**Maz MYC associated zinc finger protein in Rattus norvegicus [A0A8I5YBK6]**

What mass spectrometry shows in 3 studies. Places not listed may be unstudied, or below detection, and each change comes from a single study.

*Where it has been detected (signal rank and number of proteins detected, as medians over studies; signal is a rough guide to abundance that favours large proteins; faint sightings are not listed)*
thymus; #1200 of 3800 (1 study)
heart primordium; #3700 of 7200 (1 study)
INS-1E cells; #5100 of 10000 (1 study)

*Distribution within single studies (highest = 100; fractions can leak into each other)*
fractions of INS-1E cells: membranes 100, whole 59, cytoplasm 23, nucleus 21

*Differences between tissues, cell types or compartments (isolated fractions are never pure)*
cytoplasm vs total lysate [Rattus norvegicus INS-1E cells]: 3.1x lower (n=3)
nucleus vs total lysate [Rattus norvegicus INS-1E cells]: 3x lower (n=3)